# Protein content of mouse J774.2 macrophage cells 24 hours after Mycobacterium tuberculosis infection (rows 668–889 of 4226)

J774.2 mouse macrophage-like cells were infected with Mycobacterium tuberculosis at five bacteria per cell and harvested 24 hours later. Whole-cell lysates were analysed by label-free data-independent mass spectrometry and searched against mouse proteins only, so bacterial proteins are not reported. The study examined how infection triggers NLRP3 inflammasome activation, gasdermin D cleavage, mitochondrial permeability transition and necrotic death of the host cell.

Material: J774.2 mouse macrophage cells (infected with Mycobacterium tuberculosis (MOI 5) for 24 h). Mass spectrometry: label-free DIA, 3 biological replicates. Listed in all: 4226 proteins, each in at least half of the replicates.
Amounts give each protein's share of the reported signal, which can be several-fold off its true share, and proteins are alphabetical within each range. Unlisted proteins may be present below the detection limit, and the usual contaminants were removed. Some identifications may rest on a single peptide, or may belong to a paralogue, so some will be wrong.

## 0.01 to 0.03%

| gene | name |
| --- | --- |
| Abcf1 | ATP-binding cassette sub-family F member 1 |
| Abi1 | Abl interactor 1 |
| Acadl | Long-chain specific acyl-CoA dehydrogenase, mitochondrial |
| Acat1 | Acetyl-CoA acetyltransferase, mitochondrial |
| Acsl5 | Long-chain-fatty-acid--CoA ligase 5 |
| Actl6a | Actin-like protein 6A |
| Ampd2 | AMP deaminase 2 |
| Anp32a | Acidic leucine-rich nuclear phosphoprotein 32 family member A |
| Ap2b1 | AP-2 complex subunit beta |
| Arf1 | ADP-ribosylation factor 1 |
| Arf5 | ADP-ribosylation factor 5 |
| Arhgef2 | Rho guanine nucleotide exchange factor 2 |
| Atp5f1e | ATP synthase F(1) complex subunit epsilon, mitochondrial |
| Atp5mg | ATP synthase F(0) complex subunit g, mitochondrial |
| Atp5pb | ATP synthase peripheral stalk subunit b, mitochondrial |
| Bax | Apoptosis regulator BAX |
| Bola2 | BolA-like protein 2 |
| Btf3 | Transcription factor BTF3 |
| Bzw2 | eIF5-mimic protein 1 |
| Camk1 | Calcium/calmodulin-dependent protein kinase type 1 |
| Cars1 | Cysteine--tRNA ligase, cytoplasmic |
| Casp1 | Caspase-1 |
| Ccdc60 | Coiled-coil domain-containing protein 60 |
| Cdc5l | Cell division cycle 5-like protein |
| Cdv3 | Protein CDV3 |
| Celf2 | CUGBP Elav-like family member 2 |
| Chd4 | Chromodomain-helicase-DNA-binding protein 4 |
| Cisd2 | CDGSH iron-sulfur domain-containing protein 2 |
| Copg1 | Coatomer subunit gamma-1 |
| Cox17 | Cytochrome c oxidase copper chaperone |
| Crip1 | Cysteine-rich protein 1 |
| Csde1 | Cold shock domain-containing protein E1 |
| Ctbp2 | C-terminal-binding protein 2 |
| Ctsa | Lysosomal protective protein |
| Cybb | NADPH oxidase 2 |
| Cyfip1 | Cytoplasmic FMR1-interacting protein 1 |
| Ddi2 | Protein DDI1 homolog 2 |
| Ddx1 | ATP-dependent RNA helicase DDX1 |
| Ddx19a | ATP-dependent RNA helicase DDX19A |
| Dek | Protein DEK |
| Dhx15 | ATP-dependent RNA helicase DHX15 |
| Dlat | Dihydrolipoyllysine-residue acetyltransferase component of pyruvate dehydrogenase complex, mitochondrial |
| Dlst | Dihydrolipoyllysine-residue succinyltransferase component of 2-oxoglutarate dehydrogenase complex, mitochondrial |
| Dnajc8 | DnaJ homolog subfamily C member 8 |
| Dnm2 | Dynamin-2 |
| Dpy30 | Protein dpy-30 homolog |
| Dynll1 | Dynein light chain 1, cytoplasmic |
| Eif2a | Eukaryotic translation initiation factor 2A |
| Eif3d | Eukaryotic translation initiation factor 3 subunit D |
| Eif3e | Eukaryotic translation initiation factor 3 subunit E |
| Eif3i | Eukaryotic translation initiation factor 3 subunit I |
| Eif4a3 | Eukaryotic initiation factor 4A-III |
| Eif4e | Eukaryotic translation initiation factor 4E |
| Eif4g2 | Eukaryotic translation initiation factor 4 gamma 2 |
| Eif5 | Eukaryotic translation initiation factor 5 |
| Eno3 | Beta-enolase |
| Farsa | Phenylalanine--tRNA ligase alpha subunit |
| Farsb | Phenylalanine--tRNA ligase beta subunit |
| Fen1 | Flap endonuclease 1 |
| Fnbp1 | Formin-binding protein 1 |
| Fubp1 | Far upstream element-binding protein 1 |
| Fyb1 | FYN-binding protein 1 |
| Galk1 | Galactokinase |
| Galnt7 | N-acetylgalactosaminyltransferase 7 |
| Gigyf2 | GRB10-interacting GYF protein 2 |
| Gmps | GMP synthase [glutamine-hydrolyzing] |
| Gpn2 | GPN-loop GTPase 2 |
| Gpr84 | G-protein coupled receptor 84 |
| Gspt1 | Eukaryotic peptide chain release factor GTP-binding subunit ERF3A |
| H2az1/H2az2 | Histone H2A.Z |
| Hadh | Hydroxyacyl-coenzyme A dehydrogenase, mitochondrial |
| Hars1 | Histidine--tRNA ligase, cytoplasmic |
| Hcfc1 | Host cell factor 1 |
| Hk1 | Hexokinase-1 |
| Hmgb3 | High mobility group protein B3 |
| Hmgcl | Hydroxymethylglutaryl-CoA lyase, mitochondrial |
| Hnrnpa0 | Heterogeneous nuclear ribonucleoprotein A0 |
| Hp1bp3 | Heterochromatin protein 1-binding protein 3 |
| Hsd17b12 | Very-long-chain 3-oxoacyl-CoA reductase |
| Hsd17b4 | Peroxisomal multifunctional enzyme type 2 |
| Hypk | Huntingtin-interacting protein K |
| Idh3g | Isocitrate dehydrogenase [NAD] subunit gamma 1, mitochondrial |
| Ifi44 | Interferon-induced protein 44 |
| Igf2bp3 | Insulin-like growth factor 2 mRNA-binding protein 3 |
| Immt | MICOS complex subunit Mic60 |
| Impa1 | Inositol monophosphatase 1 |
| Ipo7 | Importin-7 |
| Isyna1 | Inositol-3-phosphate synthase 1 |
| Itpa | Inosine triphosphate pyrophosphatase |
| Kars1 | Lysine--tRNA ligase |
| Kbtbd3 | Kelch repeat and BTB domain-containing protein 3 |
| Kpna4 | Importin subunit alpha-3 |
| Lamp1 | Lysosome-associated membrane glycoprotein 1 |
| Lipa | Lysosomal acid lipase/cholesteryl ester hydrolase |
| Lonp1 | Lon protease homolog, mitochondrial |
| Lrpprc | Leucine-rich PPR motif-containing protein, mitochondrial |
| Lsm2 | U6 snRNA-associated Sm-like protein LSm2 |
| Lsm3 | U6 snRNA-associated Sm-like protein LSm3 |
| Lsm7 | U6 snRNA-associated Sm-like protein LSm7 |
| Mapk1 | Mitogen-activated protein kinase 1 |
| Mapk3 | Mitogen-activated protein kinase 3 |
| Mcm4 | DNA replication licensing factor MCM4 |
| Mcm6 | DNA replication licensing factor MCM6 |
| Mcm7 | DNA replication licensing factor MCM7 |
| Mob1b/Mob1a | MOB kinase activator 1B |
| Mpeg1 | Macrophage-expressed gene 1 protein |
| Mrpl12 | Large ribosomal subunit protein bL12m |
| Mrto4 | mRNA turnover protein 4 homolog |
| Mtch2 | Mitochondrial carrier homolog 2 |
| Mvd | Diphosphomevalonate decarboxylase |
| Mydgf | Myeloid-derived growth factor |
| Myef2 | Myelin expression factor 2 |
| Myg1 | MYG1 exonuclease |
| Myo1e | Unconventional myosin-Ie |
| Nadk | NAD kinase |
| Nampt | Nicotinamide phosphoribosyltransferase |
| Napg | Gamma-soluble NSF attachment protein |
| Nceh1 | Neutral cholesterol ester hydrolase 1 |
| Ncf1 | Neutrophil cytosol factor 1 |
| Nckap1l | Nck-associated protein 1-like |
| Nes | Nestin |
| Niban2 | Protein Niban 2 |
| Nit2 | Omega-amidase NIT2 |
| Nop2 | 28S rRNA (cytosine-C(5))-methyltransferase |
| Nsf | Vesicle-fusing ATPase |
| Nsfl1c | NSFL1 cofactor p47 |
| Nsun2 | RNA cytosine C(5)-methyltransferase NSUN2 |
| Nudc | Nuclear migration protein nudC |
| Nudt21 | Cleavage and polyadenylation specificity factor subunit 5 |
| Nup93 | Nuclear pore complex protein Nup93 |
| Otub1 | Ubiquitin thioesterase OTUB1 |
| Oxct1 | Succinyl-CoA:3-ketoacid coenzyme A transferase 1, mitochondrial |
| Pacsin2 | Protein kinase C and casein kinase substrate in neurons protein 2 |
| Pafah1b1 | Platelet-activating factor acetylhydrolase IB subunit beta |
| Park7 | Parkinson disease protein 7 homolog |
| Parp1 | Poly [ADP-ribose] polymerase 1 |
| Pbdc1 | Protein PBDC1 |
| Pcnp | PEST proteolytic signal-containing nuclear protein |
| Pdcd5 | Programmed cell death protein 5 |
| Pdhb | Pyruvate dehydrogenase E1 component subunit beta, mitochondrial |
| Pdlim5 | PDZ and LIM domain protein 5 |
| Pfas | Phosphoribosylformylglycinamidine synthase |
| Pfdn5 | Prefoldin subunit 5 |
| Pgrmc1 | Membrane-associated progesterone receptor component 1 |
| Pin4 | Peptidyl-prolyl cis-trans isomerase NIMA-interacting 4 |
| Pitpna | Phosphatidylinositol transfer protein alpha isoform |
| Por | NADPH--cytochrome P450 reductase |
| Ppa1 | Inorganic pyrophosphatase |
| Ppp1r7 | Protein phosphatase 1 regulatory subunit 7 |
| Prdx4 | Peroxiredoxin-4 |
| Prmt1 | Protein arginine N-methyltransferase 1 |
| Prpf6 | Pre-mRNA-processing factor 6 |
| Psma2 | Proteasome subunit alpha type-2 |
| Psmb10 | Proteasome subunit beta type-10 |
| Psmb3 | Proteasome subunit beta type-3 |
| Psmb4 | Proteasome subunit beta type-4 |
| Psmb7 | Proteasome subunit beta type-7 |
| Psmc4 | 26S proteasome regulatory subunit 6B |
| Psmd1 | 26S proteasome non-ATPase regulatory subunit 1 |
| Psmd2 | 26S proteasome non-ATPase regulatory subunit 2 |
| Psmd3 | 26S proteasome non-ATPase regulatory subunit 3 |
| Psme3 | Proteasome activator complex subunit 3 |
| Ptgs1 | Prostaglandin G/H synthase 1 |
| Ptpa | Serine/threonine-protein phosphatase 2A activator |
| Ptpn12 | Tyrosine-protein phosphatase non-receptor type 12 |
| Pycr1 | Pyrroline-5-carboxylate reductase 1, mitochondrial |
| Pycr2 | Pyrroline-5-carboxylate reductase 2 |
| Qdpr | Dihydropteridine reductase |
| Rab8a | Ras-related protein Rab-8A |
| Rad23b | UV excision repair protein RAD23 homolog B |
| Ralb | Ras-related protein Ral-B |
| Ranbp3 | Ran-binding protein 3 |
| Rap1b | Ras-related protein Rap-1b |
| Rbm14 | RNA-binding protein 14 |
| Rpa1 | Replication protein A 70 kDa DNA-binding subunit |
| Rpl29 | Large ribosomal subunit protein eL29 |
| Rpl39 | Large ribosomal subunit protein eL39 |
| Rps27a | Ubiquitin-ribosomal protein eS31 fusion protein |
| Rptor | Regulatory-associated protein of mTOR |
| Rtcb | RNA-splicing ligase RtcB homolog |
| RTRAF | RNA transcription, translation and transport factor protein |
| S100a11 | Protein S100-A11 |
| Sar1a | Small COPII coat GTPase SAR1A |
| Sarnp | SAP domain-containing ribonucleoprotein |
| Sdcbp | Syntenin-1 |
| Sec22b | Vesicle-trafficking protein SEC22b |
| Sec61a1 | Protein transport protein Sec61 subunit alpha isoform 1 |
| Septin2 | Septin-2 |
| Sh3bgrl3 | SH3 domain-binding glutamic acid-rich-like protein 3 |
| Shtn1 | Shootin-1 |
| Skp1 | S-phase kinase-associated protein 1 |
| Slc25a11 | Mitochondrial 2-oxoglutarate/malate carrier protein |
| Slc25a13 | Electrogenic aspartate/glutamate antiporter SLC25A13, mitochondrial |
| Slc25a24 | Mitochondrial adenyl nucleotide antiporter SLC25A24 |
| Slc25a3 | Solute carrier family 25 member 3 |
| Snrpd1 | Small nuclear ribonucleoprotein Sm D1 |
| Snrpd2 | Small nuclear ribonucleoprotein Sm D2 |
| Snw1 | SNW domain-containing protein 1 |
| Spn | Leukosialin |
| Srrt | Serrate RNA effector molecule homolog |
| Stat1 | Signal transducer and activator of transcription 1 |
| Strap | Serine-threonine kinase receptor-associated protein |
| Thrap3 | Thyroid hormone receptor-associated protein 3 |
| Thumpd1 | THUMP domain-containing protein 1 |
| Timm8a1 | Mitochondrial import inner membrane translocase subunit Tim8 A |
| Tm9sf3 | Transmembrane 9 superfamily member 3 |
| Tmco1 | Calcium load-activated calcium channel |
| Tmod3 | Tropomodulin-3 |
| Top1 | DNA topoisomerase 1 |
| U2surp | U2 snRNP-associated SURP motif-containing protein |
| Ubap2l | Ubiquitin-associated protein 2-like |
| Ube2l3 | Ubiquitin-conjugating enzyme E2 L3 |
| Uchl5 | Ubiquitin carboxyl-terminal hydrolase isozyme L5 |
| Ufm1 | Ubiquitin-fold modifier 1 |
| Uqcrb | Cytochrome b-c1 complex subunit 7 |
| Uqcrc2 | Cytochrome b-c1 complex subunit 2, mitochondrial |
| Vbp1 | Prefoldin subunit 3 |
| Vps35 | Vacuolar protein sorting-associated protein 35 |
| Wipf1 | WAS/WASL-interacting protein family member 1 |
| Xpnpep1 | Xaa-Pro aminopeptidase 1 |
| Xrn2 | 5'-3' exoribonuclease 2 |
| Ybx3 | Y-box-binding protein 3 |